Title: Glycine betaine/proline betaine transport system permease protein ProW (proW) in Escherichia coli [P14176]

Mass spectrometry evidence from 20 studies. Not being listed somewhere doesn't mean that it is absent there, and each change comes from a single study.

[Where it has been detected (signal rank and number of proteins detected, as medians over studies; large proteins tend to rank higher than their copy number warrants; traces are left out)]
- cultured cells; #870 of 2000 (15 studies, middle half 730 to 1100)
- cultured cells (Escherichia coli with Escherichia phage hildybeyeler); #1600 of 2400 (1 study)

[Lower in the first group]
- Escherichia coli MG1655 cells grown in LB; dnaKJ deletion vs wild type: 3.3× (n=2)
- Escherichia coli MG1655 cultures grown to mid-log phase; rpoB H526Y mutant vs wild type: 2.2× (n=3)
- Escherichia coli MG1655 cultures grown to mid-log phase; relA spoT double mutant vs wild type: 3× (n=3)
- Escherichia coli K-12 MG1655 cells grown in Gutnick minimal medium and nitrogen-starved for 24 h; hfq deletion vs wild type: 3.2× (n=3)
- soluble fraction of E. coli delta metC cells grown in minimal medium to stationary phase; Resc4 expression vs natural metC expression: quantified only in metC soluble (n=3)
- Escherichia coli K-12 MG1655 cells in late stationary phase LB culture; tsp deletion vs wild type: 2.8× (n=3)

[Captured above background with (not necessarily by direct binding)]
- anti-FLAG pull-downs from Escherichia coli K12 lysate with TEV elution; RpoB-SPA pull-down vs untagged K12 mock pull-down: quantified only in RpoB bait (n=3, technical repeats)

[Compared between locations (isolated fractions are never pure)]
- Escherichia coli K-12 MG1655 cells grown in LB to early stationary phase; Tris/Triton X-100-soluble fraction vs Tris-soluble fraction: quantified only in Triton-soluble (n=3)